# Hordeum vulgare M0XQ24, Uncharacterized protein

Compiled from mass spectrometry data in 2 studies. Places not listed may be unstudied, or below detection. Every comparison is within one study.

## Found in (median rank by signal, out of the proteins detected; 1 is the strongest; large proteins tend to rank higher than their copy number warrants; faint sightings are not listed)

- root; rank 40 of 1900 (1 study)
- root tip; rank 60 of 3900 (1 study)
- shoot; rank 51 of 1800 (1 study)

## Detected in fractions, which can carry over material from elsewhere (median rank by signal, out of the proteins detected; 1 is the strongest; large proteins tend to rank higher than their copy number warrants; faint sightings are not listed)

- root tip, chromosome-depleted fraction; rank 240 of 4200 (1 study)
- root tip, chromosomes; rank 240 of 3400 (1 study)